Title: Mus musculus Structural maintenance of chromosomes protein 6 (Smc6)

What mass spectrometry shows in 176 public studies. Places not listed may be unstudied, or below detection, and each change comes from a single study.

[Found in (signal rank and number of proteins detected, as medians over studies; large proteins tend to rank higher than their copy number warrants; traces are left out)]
  Th17 cells — rank 630 of 6000 (1 study)
  MH22a cells — rank 1100 of 6300 (1 study)
  γδT17 cells — rank 1300 of 6100 (1 study)
  naive CD4+ T cells — rank 1100 of 4200 (2 studies)
  B cells — rank 1300 of 6000 (3 studies, 640 to 1800)
  round spermatids — rank 1400 of 6100 (2 studies, 1000 to 1800)
  activated CD4+ T cells — rank 1200 of 4600 (2 studies, 950 to 1500)
  embryo head — rank 1600 of 7400 (1 study)
  LLC cells — rank 1400 of 5500 (1 study)
  posterior presomitic mesoderm — rank 1700 of 7400 (1 study)
  lymph node T cells — rank 1600 of 7000 (1 study)
  bone marrow inflammatory monocytes — rank 1700 of 6700 (1 study)
  spermatocytes — rank 1700 of 7000 (1 study)
  quadriceps muscle — rank 1300 of 4000 (1 study)
  anterior presomitic mesoderm — rank 1900 of 7500 (1 study)
  spleen B cells — rank 1700 of 5900 (2 studies)
  Th2 cells — rank 2000 of 7200 (2 studies, 1900 to 2200)
  spermatogonia — rank 1900 of 5900 (2 studies, 1600 to 2100)
  somites — rank 2100 of 7500 (1 study)
  blood progenitor cells — rank 2200 of 8300 (1 study)
  MutuDC cells — rank 2000 of 6400 (1 study)
  naive CD8+ T cells — rank 1800 of 4700 (2 studies, 1500 to 2200)
  ML-1 cells — rank 2300 of 7000 (1 study)
  lung adenocarcinoma cells — rank 2000 of 5500 (1 study)
  activated B cells — rank 2600 of 7800 (2 studies, 2500 to 2700)
  CLU177 cells — rank 1900 of 4100 (1 study)
  lung tumor — rank 2000 of 4400 (1 study)
  induced regulatory T cells — rank 1900 of 3800 (1 study)
  CGR8 cells — rank 2400 of 6000 (1 study)
  tail tendon — rank 1500 of 2300 (1 study)
  Hoxb8 progenitor cells — rank 2200 of 4800 (1 study)
  bone marrow-derived macrophages — rank 2800 of 7000 (2 studies, 1700 to 3800)
  mIMCD-3 cells — rank 2400 of 5100 (2 studies, 1800 to 2900)
  kidney medullary cells — rank 2200 of 4200 (1 study)
  activated splenocytes — rank 2400 of 5000 (1 study)
  T cells — rank 2800 of 6800 (2 studies, 2000 to 3600)
  pluripotent stem cells — rank 2900 of 7000 (1 study)
  CD4+ T cells — rank 3000 of 7100 (6 studies, 800 to 3200)
  CD8+ T cells — rank 2900 of 6700 (12 studies, middle half 2500 to 3500)
  embryo — rank 2700 of 5700 (1 study)
  T-cell blasts — rank 2300 of 4100 (1 study)
  Hoxb8-FL cells — rank 1800 of 2600 (1 study)
  bone marrow pro/pre-B cells — rank 2300 of 4200 (1 study)
  thymus — rank 3200 of 7900 (2 studies, 1200 to 5200)
  colon epithelial cells — rank 2900 of 6200 (2 studies, 2800 to 3000)
  AML cells — rank 2800 of 5600 (1 study)
  B16-F10 cells — rank 3200 of 7400 (1 study)
  cytotoxic T cells — rank 3100 of 6600 (5 studies, 2800 to 3500)
  spinal cord neural stem cells — rank 2800 of 5400 (1 study)
  blood myeloid cells — rank 3000 of 6000 (1 study)
  head — rank 2900 of 5800 (1 study)
  natural killer cells — rank 2700 of 4600 (1 study)
  E0771 cells — rank 3000 of 6000 (1 study)
  testis — rank 3200 of 6600 (6 studies, 970 to 5600)
  embryonic fibroblasts — rank 3300 of 7100 (8 studies, middle half 2700 to 4100)
  embryonic stem cells — rank 2900 of 5200 (17 studies, middle half 2000 to 3300)
  preMegE bone marrow progenitors — rank 2600 of 4200 (1 study)
  RAW264.7 cells — rank 2400 of 3700 (2 studies, 490 to 4300)
  leukemia stem cells — rank 3100 of 6100 (2 studies, 1900 to 4300)
  spinal cord macrophages — rank 3700 of 8400 (1 study)
  lineage-negative bone marrow cells — rank 2600 of 4000 (1 study)
  Neuro-2a cells — rank 3500 of 7200 (2 studies, 3400 to 3600)
  hematopoietic progenitor cells — rank 3400 of 6600 (1 study)
  marginal zone B cells — rank 2900 of 4900 (1 study)
  splenic marginal zone B cells — rank 2900 of 4900 (1 study)
  NIH-3T3 cells — rank 3400 of 6800 (3 studies, 1900 to 4600)
  cortical cultures — rank 2700 of 4200 (1 study)
  blastocyst — rank 3000 of 5200 (2 studies, 3000 to 3100)
  preCFU-E bone marrow progenitors — rank 2800 of 4400 (1 study)
  cortical neurons — rank 3600 of 7000 (2 studies)
  primary myoblasts — rank 2800 of 4100 (1 study)
  neural stem cells — rank 3500 of 6500 (2 studies, 2800 to 4200)
  MIN6 cells — rank 3900 of 8300 (1 study)
  immortalized bone marrow-derived macrophages — rank 3100 of 4900 (1 study)
  glomeruli — rank 4300 of 9700 (1 study)
  neuroblastoma tumor — rank 4000 of 8200 (2 studies, 3000 to 5000)
  Ba/F3 cells — rank 3300 of 5300 (2 studies, 2700 to 3800)
  NSC-34 cells — rank 3600 of 6300 (1 study)
  Hepa 1-6 cells — rank 4100 of 7800 (1 study)
  muscle stem cells — rank 3600 of 5900 (2 studies, 3000 to 4100)
  hepatoma cells — rank 4500 of 8600 (1 study)
  microglia — rank 4100 of 7200 (4 studies, 3300 to 4500)
  gastruloids — rank 3500 of 5000 (1 study)
  podocytes — rank 4400 of 7400 (1 study)
  spleen — rank 4700 of 8100 (7 studies, 1500 to 5600)
  kidney — rank 4300 of 6800 (1 study)
  J774A.1 cells — rank 4100 of 5900 (1 study)
  colon epithelium (Mus musculus with Citrobacter rodentium) — rank 4200 of 6300 (1 study)
  IMG microglial cells — rank 4800 of 7700 (2 studies, 4100 to 5500)
  liver — rank 4400 of 6500 (1 study)
  pancreatic cancer cells — rank 4600 of 7100 (1 study)
  small intestine — rank 4800 of 6900 (1 study)
  retina — rank 5000 of 7300 (1 study)
  primary neurons — rank 5900 of 9200 (1 study)
  brain — rank 6100 of 9400 (1 study)
  lung — rank 6800 of 9700 (1 study)

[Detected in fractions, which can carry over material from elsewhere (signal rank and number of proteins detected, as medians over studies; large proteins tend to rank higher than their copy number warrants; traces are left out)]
  embryonic fibroblasts, chromatin gradient fraction 2 — rank 290 of 1900 (1 study)
  embryonic fibroblasts, chromatin gradient fraction 4 — rank 440 of 1900 (1 study)
  T-cell blasts, T-cell immunological synaptosomes — rank 600 of 3300 (1 study)
  pachytene/diplotene/diakinesis spermatocytes, chromatin — rank 470 of 2000 (1 study)
  embryonic stem cells, chromatin — rank 1200 of 5600 (2 studies, 950 to 1400)
  embryonic stem cells, nucleus — rank 1200 of 4900 (2 studies, 560 to 1700)
  embryonic stem cells, nuclear extract — rank 1000 of 3800 (1 study)
  early differentiated embryonic stem cells, chromatin — rank 1100 of 4200 (1 study)
  pluripotent stem cells, chromatin — rank 1400 of 5600 (1 study)

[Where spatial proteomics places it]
  nucleus, non-chromatin — E14TG2a cells
  nucleus, including nuclear pore complex — cortical neurons
  nuclear pore complex/nuclear — primary neurons
  nucleus — kidney

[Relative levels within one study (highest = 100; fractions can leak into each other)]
  fractions of neural stem cells: nucleus 100, whole 28, cytosol 18

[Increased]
  immortalized mouse embryonic fibroblasts; Clpp knockout plus Lonp1 knockdown vs control: 1.7× (n=3)
  mouse embryonic fibroblasts; CLPP siRNA vs control, both treated with 1.5 mM IMT for 48 h: 1.8× (n=4)
  chromatin purified by SPACE from 46C mouse embryonic stem cells; 2i + LIF medium vs serum + LIF medium: 1.6× (n=2)
  immortalized mouse macrophages with CRISPR MARCKS knockout; LPS (24 h) vs untreated, in MARCKS knockout cells: 1.8× (n=3)
  intestinal epithelial cells isolated from the colon of mice; wild-type Citrobacter rodentium infection vs uninfected: 1.3× (n=2)

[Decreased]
  primary B cells from mouse lymph nodes, activated in culture; LPS + IL-4 stimulation vs naive: 2.2× (n=3)
  primary B cells from mouse lymph nodes; activated vs naive: 1.8× (n=3)
  CD19+ B cells sorted from lymph nodes of adult C57BL/6 mice; LPS and IL-4 (24 h) vs naive: 1.6× (n=3)
  EpCAM+ colonic epithelial cells sorted from distal colon of C57BL/6 mice; C. rodentium-attached vs non-attached cells, wild-type infection at 6 dpi: 1.4× (n=3)
  mouse Hepa1-6 hepatoma cells; 6-AN/Cys@ZIF-8 (24 h) vs untreated: 1.6× (n=4)
  neutrophils differentiated from mouse Hoxb8 cells for 4 days vs mouse Hoxb8 cell-derived progenitors, before differentiation; day 4 neutrophils vs day 0 progenitors, control cells: 1.8× (n=3)
  kidney of C57BL/6J mice; 4 weeks vs 1 week of age: 2× (n=10)
  whole lung of C57BL/6 mice; old (24 months) vs young (3 months): quantified only in young (n=4)
  mouse embryonic fibroblast (MEF) cells; osmotic stress (sucrose 450 mosm/L, 24 h) vs control medium, both Bpgm knockdown: 1.7× (n=5)
  mouse RAW 264.7 macrophage cells; LPS (24 h) vs untreated: 2.7× (n=3)

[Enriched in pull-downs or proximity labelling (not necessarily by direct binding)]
  anti-HA pull-downs from mouse B3 pre-B cells; HA-IKZF1 wild-type pull-down vs control cells pull-down: 31× (n=3)
  streptavidin pull-downs after antibody-targeted ProtA-Turbo biotinylation in mouse embryonic stem cells; H3K9me3-targeted ProtA-Turbo vs IgG-targeted control, in Suv39h wild-type cells: 2.4× (n=2)

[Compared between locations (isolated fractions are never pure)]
  mouse neural stem cells; nucleus vs whole cell input: 3.6× higher (n=4)
  mouse neural stem cells; nucleus vs cytosol: 5.5× higher (n=4)
  Mus musculus T-cell blasts; TIS vs parental cell lysate: 13× higher (n=3)
  Mus musculus T-cell blasts; exosomes vs parental cell lysate: 4.6× higher (n=3)

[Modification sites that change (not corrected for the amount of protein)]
  S1095 phosphorylation (Q924W5): mouse Ba/F3 pro-B cells expressing JAK2; EPO vs untreated, wild-type JAK2: 1.7× lower (n=4)
  S1095 phosphorylation (Q924W5): mouse Ba/F3 pro-B cells expressing JAK2; ruxolitinib and EPO vs EPO alone, wild-type JAK2: 1.9× higher (n=4)